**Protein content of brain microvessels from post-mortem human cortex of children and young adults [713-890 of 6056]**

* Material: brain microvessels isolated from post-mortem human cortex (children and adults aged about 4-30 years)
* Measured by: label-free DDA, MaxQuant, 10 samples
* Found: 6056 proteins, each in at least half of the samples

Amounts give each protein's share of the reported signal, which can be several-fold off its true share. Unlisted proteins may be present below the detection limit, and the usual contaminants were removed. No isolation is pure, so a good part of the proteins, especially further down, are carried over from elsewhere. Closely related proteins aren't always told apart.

rank	gene_name	protein_name	share (%)	usual_location
713	TNC	Tenascin	0.015	secreted and extracellular space
714	CYB5B	Cytochrome b5 type B	0.015	mitochondrion
715	TARDBP	TAR DNA-binding protein 43	0.015	nucleus and cytoplasm
716	MYH14	Myosin-14	0.015	
717	RPL22	Large ribosomal subunit protein eL22	0.015	cytoplasm
718	SLC25A1	Tricarboxylate transport protein, mitochondrial	0.015	mitochondrion
719	SYNE2	Nesprin-2	0.015	nucleus and sarcoplasmic reticulum membrane
720	ACTN2	Alpha-actinin-2	0.015	cytoplasm and myofibril
721	CALU	Calumenin	0.015	endoplasmic reticulum and Golgi
722	SBSPON	Somatomedin-B and thrombospondin type-1 domain-containing protein	0.015	secreted and extracellular space
723	ESAM	Endothelial cell-selective adhesion molecule	0.015	cell junction and adherens junction
724	XPO1	Exportin-1	0.015	cytoplasm and nucleus
725	SURF4	Surfeit locus protein 4	0.015	endoplasmic reticulum and Golgi
726	SLC17A7	Vesicular glutamate transporter 1	0.015	cytoplasmic vesicle and secretory vesicle
727	PDIA6	Protein disulfide-isomerase A6	0.015	endoplasmic reticulum and cell membrane
728	NDUFA13	NADH dehydrogenase [ubiquinone] 1 alpha subcomplex subunit 13	0.015	mitochondrion and nucleus
729	FAM120A	Constitutive coactivator of PPAR-gamma-like protein 1	0.015	cytoplasm and cell membrane
730	ILVBL	2-hydroxyacyl-CoA lyase 2	0.015	endoplasmic reticulum
731	NAPB	Beta-soluble NSF attachment protein	0.015	membrane
732	ARL8B	ADP-ribosylation factor-like protein 8B	0.015	late endosome membrane and lysosome
733	OAS2	2'-5'-oligoadenylate synthase 2	0.015	cytoplasm and perinuclear region
734	EHD3	EH domain-containing protein 3	0.015	recycling endosome membrane and cell membrane
735	RPL30	Large ribosomal subunit protein eL30	0.015	cytoplasm
736	IGHG1	Immunoglobulin heavy constant gamma 1	0.015	secreted and cell membrane
737	EMD	Emerin	0.014	nucleus
738	CAND1	Cullin-associated NEDD8-dissociated protein 1	0.014	cytoplasm and nucleus
739	PGK1	Phosphoglycerate kinase 1	0.014	cytoplasm and cytosol
740	ABI1	Abl interactor 1	0.014	cytoplasm and nucleus
741	HACD3	Very-long-chain (3R)-3-hydroxyacyl-CoA dehydratase 3	0.014	endoplasmic reticulum
742	NAPA	Alpha-soluble NSF attachment protein	0.014	cell membrane
743	HDLBP	Vigilin	0.014	cytoplasm and nucleus
744	PPP2CB	Serine/threonine-protein phosphatase 2A catalytic subunit beta isoform	0.014	cytoplasm and nucleus
745	AFDN	Afadin	0.014	cell junction and adherens junction
746	HUWE1	E3 ubiquitin-protein ligase HUWE1	0.014	cytoplasm and nucleus
747	PHGDH	D-3-phosphoglycerate dehydrogenase	0.014	
748	UCHL1	Ubiquitin carboxyl-terminal hydrolase isozyme L1	0.014	cytoplasm and endoplasmic reticulum
749	TRIP6	Thyroid receptor-interacting protein 6	0.014	cytoplasm and cytoskeleton
750	CADPS	Calcium-dependent secretion activator 1	0.014	synapse and cytoplasmic vesicle
751	MARS1	Methionine--tRNA ligase, cytoplasmic	0.014	cytoplasm and cytosol
752	SEC23A	Protein transport protein Sec23A	0.014	cytoplasmic vesicle and copii-coated vesicle membrane
753	CAMK2D	calcium/calmodulin-dependent protein kinase	0.014	
754	RPL19	Large ribosomal subunit protein eL19	0.014	cytoplasm
755	RUVBL2	RuvB-like 2	0.014	nucleus and nucleoplasm
756	ARF1/ARF3	ADP-ribosylation factor 1	0.014	Golgi and synapse
757	FBLN7	Fibulin-7	0.014	secreted and extracellular space
758	PSMD2	26S proteasome non-ATPase regulatory subunit 2	0.014	
759	AMPH	Amphiphysin	0.014	cytoplasmic vesicle and secretory vesicle
760	EIF4A1	Eukaryotic initiation factor 4A-I	0.014	cytoplasm and perinuclear region
761	ASPN	Asporin	0.014	secreted and extracellular space
762	DLST	Dihydrolipoyllysine-residue succinyltransferase component of 2-oxoglutarate dehydrogenase complex, mitochondrial	0.014	mitochondrion and nucleus
763	LMOD1	Leiomodin-1	0.014	cytoplasm and myofibril
764	BAIAP2	BAR/IMD domain-containing adapter protein 2	0.014	cytoplasm and membrane
765	MAOB	Amine oxidase [flavin-containing] B	0.013	mitochondrion
766	LMAN2	Vesicular integral-membrane protein VIP36	0.013	endoplasmic reticulum and Golgi
767	SNRPD3	Small nuclear ribonucleoprotein Sm D3	0.013	cytoplasm and cytosol
768	CAP1	Adenylyl cyclase-associated protein 1	0.013	cell membrane
769	KBTBD11	Kelch repeat and BTB domain-containing protein 11	0.013	
770	PDCD6	Programmed cell death protein 6	0.013	endoplasmic reticulum and cytoplasmic vesicle
771	ENG	Endoglin	0.013	cell membrane
772	RPS23	Small ribosomal subunit protein uS12	0.013	cytoplasm and cytosol
773	FMNL3	Formin-like protein 3	0.013	cytoplasm and cell membrane
774	IFIT1	Antiviral innate immune response effector IFIT1	0.013	cytoplasm
775	TECR	Very-long-chain enoyl-CoA reductase	0.013	endoplasmic reticulum
776	CS	Citrate synthase, mitochondrial	0.013	mitochondrion
777	GNG5	Guanine nucleotide-binding protein G(I)/G(S)/G(O) subunit gamma-5	0.013	cell membrane
778	TICAM2/TMED7	TIR domain-containing adapter molecule 2	0.013	cytoplasm and Golgi
779	CBR1	Carbonyl reductase [NADPH] 1	0.013	cytoplasm
780	USP9X	Ubiquitin carboxyl-terminal hydrolase 9X	0.013	cytoplasm and cytosol
781	SRP14	Signal recognition particle 14 kDa protein	0.013	cytoplasm
782	H3C1/H3-5	Histone H3.1	0.013	nucleus and chromosome
783	RPLP1	Large ribosomal subunit protein P1	0.013	
784	EIF3C/EIF3CL	Eukaryotic translation initiation factor 3 subunit C	0.013	cytoplasm
785	PLCB1	1-phosphatidylinositol 4,5-bisphosphate phosphodiesterase beta-1	0.013	nucleus and cytoplasm
786	PLCG1	1-phosphatidylinositol 4,5-bisphosphate phosphodiesterase gamma-1	0.013	cell projection and lamellipodium
787	ATP2B1	Plasma membrane calcium-transporting ATPase 1	0.013	cell membrane and basolateral cell membrane
788	CDC42BPB	Serine/threonine-protein kinase MRCK beta	0.013	cytoplasm and cell membrane
789	CLDN11	Claudin-11	0.013	cell junction and tight junction
790	RAC1	Ras-related C3 botulinum toxin substrate 1	0.013	cell membrane and melanosome
791	NDUFA4	Cytochrome c oxidase subunit NDUFA4	0.013	mitochondrion
792	CYFIP1	Cytoplasmic FMR1-interacting protein 1	0.013	cytoplasm and perinuclear region
793	CAMK2G	Calcium/calmodulin-dependent protein kinase type II subunit gamma	0.013	sarcoplasmic reticulum membrane
794	U2AF2	Splicing factor U2AF 65 kDa subunit	0.013	nucleus
795	MFAP2	Microfibrillar-associated protein 2	0.013	secreted and extracellular space
796	SDHB	Succinate dehydrogenase [ubiquinone] iron-sulfur subunit, mitochondrial	0.013	mitochondrion
797	CISD1	CDGSH iron-sulfur domain-containing protein 1	0.013	mitochondrion
798	SMC3	Structural maintenance of chromosomes protein 3	0.013	nucleus and chromosome
799	ARPC4	Actin-related protein 2/3 complex subunit 4	0.013	cytoplasm and cytoskeleton
800	RAB11B	Ras-related protein Rab-11B	0.013	recycling endosome membrane and cytoplasmic vesicle
801	RAB14	Ras-related protein Rab-14	0.013	recycling endosome and early endosome membrane
802	PNPLA6	Patatin-like phospholipase domain-containing protein 6	0.013	endoplasmic reticulum
803	SAMHD1	Deoxynucleoside triphosphate triphosphohydrolase SAMHD1	0.013	nucleus and chromosome
804	ATP6V0D1	V-type proton ATPase subunit d 1	0.013	membrane and lysosome
805	TMED10	Transmembrane emp24 domain-containing protein 10	0.013	endoplasmic reticulum and Golgi
806	U2AF1	Splicing factor U2AF 35 kDa subunit	0.013	nucleus
807	GNAQ	Guanine nucleotide-binding protein G(q) subunit alpha	0.013	cell membrane and Golgi
808	TMED2	Transmembrane emp24 domain-containing protein 2	0.013	cytoplasmic vesicle membrane and cytoplasmic vesicle
809	ADD3	Gamma-adducin	0.012	cytoplasm and cytoskeleton
810	DHRS7	Dehydrogenase/reductase SDR family member 7	0.012	endoplasmic reticulum
811	H3BN98	40S ribosomal protein S15a	0.012	
812	ADAM10	Disintegrin and metalloproteinase domain-containing protein 10	0.012	cell membrane and Golgi
813	DYNLL2	Dynein light chain 2, cytoplasmic	0.012	cytoplasm and cytoskeleton
814	SAMM50	Sorting and assembly machinery component 50 homolog	0.012	mitochondrion and cytoplasm
815	ERP44	Endoplasmic reticulum resident protein 44	0.012	endoplasmic reticulum
816	BST2	Bone marrow stromal antigen 2	0.012	Golgi and cell membrane
817	NDUFB4	NADH dehydrogenase [ubiquinone] 1 beta subcomplex subunit 4	0.012	mitochondrion
818	RUVBL1	RuvB-like 1	0.012	nucleus and nucleoplasm
819	PIP4K2B	Phosphatidylinositol 5-phosphate 4-kinase type-2 beta	0.012	endoplasmic reticulum and cell membrane
820	MAPRE2	Microtubule-associated protein RP/EB family member 2	0.012	cytoplasm and cytoskeleton
821	CD44	CD44 antigen	0.012	cell membrane and cell projection
822	STT3A	Dolichyl-diphosphooligosaccharide--protein glycosyltransferase subunit STT3A	0.012	endoplasmic reticulum
823	AFAP1L2	Actin filament-associated protein 1-like 2	0.012	cytoplasm
824	RPL15	Large ribosomal subunit protein eL15	0.012	cytoplasm
825	SUN1	SUN domain-containing protein 1	0.012	nucleus
826	EIF4H	Eukaryotic translation initiation factor 4H	0.012	cytoplasm and perinuclear region
827	SLC25A22	Mitochondrial glutamate carrier 1	0.012	mitochondrion
828	CTTN	Src substrate cortactin	0.012	cytoplasm and cytoskeleton
829	RPS26/RPS26P11	Small ribosomal subunit protein eS26	0.012	cytoplasm and cytosol
830	CTNNA2	Catenin alpha-2	0.012	cell membrane and cytoplasm
831	NCBP2AS2	Protein NCBP2AS2	0.012	
832	POR	NADPH--cytochrome P450 reductase	0.012	endoplasmic reticulum
833	NOTCH3	Neurogenic locus notch homolog protein 3	0.012	cell membrane and nucleus
834	TOP2B	DNA topoisomerase 2-beta	0.012	nucleus and nucleolus
835	RPS25	Small ribosomal subunit protein eS25	0.012	cytoplasm
836	SLC7A1	High affinity cationic amino acid transporter 1	0.012	cell membrane
837	PSD3	PH and SEC7 domain-containing protein 3	0.012	cell membrane and cell projection
838	DBNL	Drebrin-like protein	0.012	cytoplasm and cytoskeleton
839	WASF1	Actin-binding protein WASF1	0.012	cytoplasm and cytoskeleton
840	CNTNAP1	Contactin-associated protein 1	0.012	membrane and cell junction
841	HNRNPD	Heterogeneous nuclear ribonucleoprotein D0	0.012	nucleus and cytoplasm
842	PDCD6IP	Programmed cell death 6-interacting protein	0.012	cytoplasm and cytosol
843	SUCLG1	Succinate--CoA ligase [ADP/GDP-forming] subunit alpha, mitochondrial	0.012	mitochondrion
844	NDRG2	Protein NDRG2	0.012	cytoplasm and perinuclear region
845	IFIT3	Interferon-induced protein with tetratricopeptide repeats 3	0.012	cytoplasm and mitochondrion
846	GLS	Glutaminase kidney isoform, mitochondrial	0.012	mitochondrion and cytoplasm
847	SRRM2	Serine/arginine repetitive matrix protein 2	0.012	nucleus
848	CAP2	Adenylyl cyclase-associated protein 2	0.012	cell membrane
849	CAPNS1	Calpain small subunit 1	0.012	cytoplasm and cell membrane
850	CD151	CD151 antigen	0.012	cell membrane
851	RPL35A	Large ribosomal subunit protein eL33	0.012	cytoplasm
852	EIF3E	Eukaryotic translation initiation factor 3 subunit E	0.012	cytoplasm and nucleus
853	VAT1	Synaptic vesicle membrane protein VAT-1 homolog	0.012	cytoplasm and mitochondrion
854	PDHB	Pyruvate dehydrogenase E1 component subunit beta, mitochondrial	0.012	mitochondrion
855	SNRPB/SNRPN	Small nuclear ribonucleoprotein-associated proteins B and B'	0.012	cytoplasm and cytosol
856	RDH11	Retinol dehydrogenase 11	0.012	endoplasmic reticulum
857	PI4KA	Phosphatidylinositol 4-kinase alpha	0.012	cytoplasm and cell membrane
858	SBF1	Myotubularin-related protein 5	0.012	cytoplasm and perinuclear region
859	IARS2	Isoleucine--tRNA ligase, mitochondrial	0.012	mitochondrion
860	PDIA4	Protein disulfide-isomerase A4	0.012	endoplasmic reticulum and melanosome
861	RPS15	Small ribosomal subunit protein uS19	0.012	cytoplasm
862	TOR1AIP1	Torsin-1A-interacting protein 1	0.011	nucleus
863	A0A1W2PNV4	Actin-related protein 2/3 complex subunit 1A	0.011	
864	APP	Amyloid-beta precursor protein	0.011	cell membrane and membrane
865	MYADM	Myeloid-associated differentiation marker	0.011	membrane
866	IDH3B	Isocitrate dehydrogenase [NAD] subunit beta, mitochondrial	0.011	mitochondrion
867	CMAS	N-acylneuraminate cytidylyltransferase	0.011	nucleus
868	ASAH1	Acid ceramidase	0.011	lysosome and secreted
869	SLC9A1	Sodium/hydrogen exchanger 1	0.011	cell membrane and basolateral cell membrane
870	DBN1	Drebrin	0.011	cytoplasm and cell projection
871	UFL1	E3 UFM1-protein ligase 1	0.011	endoplasmic reticulum and cytoplasm
872	PACSIN1	Protein kinase C and casein kinase substrate in neurons protein 1	0.011	cytoplasm and cell projection
873	FBXO2	F-box only protein 2	0.011	cytoplasm and microsome membrane
874	RPL35	Large ribosomal subunit protein uL29	0.011	cytoplasm
875	PALD1	Paladin	0.011	cytoplasm and cytosol
876	CCAR2	Cell cycle and apoptosis regulator protein 2	0.011	nucleus and cytoplasm
877	TJP2	Tight junction protein 2	0.011	cell junction and adherens junction
878	PGRMC2	Membrane-associated progesterone receptor component 2	0.011	membrane and nucleus
879	NOP56	Nucleolar protein 56	0.011	nucleus and nucleolus
880	ADAR	Double-stranded RNA-specific adenosine deaminase	0.011	cytoplasm and nucleus
881	AARS1	Alanine--tRNA ligase, cytoplasmic	0.011	cytoplasm and nucleus
882	HNRNPUL1	Heterogeneous nuclear ribonucleoprotein U-like protein 1	0.011	nucleus
883	RTCB	RNA-splicing ligase RtcB homolog	0.011	nucleus and cytoplasm
884	TPR	Nucleoprotein TPR	0.011	nucleus and nuclear pore complex
885	NOS3	Nitric oxide synthase 3	0.011	cell membrane and membrane
886	RAB5B	Ras-related protein Rab-5B	0.011	cell membrane and early endosome membrane
887	SFXN1	Sideroflexin-1	0.011	mitochondrion
888	RHOA	Transforming protein RhoA	0.011	cell membrane and cytoplasm
889	ZYX	Zyxin	0.011	cytoplasm and cytoskeleton
890	CAPN2	Calpain-2 catalytic subunit	0.011	cytoplasm and cell membrane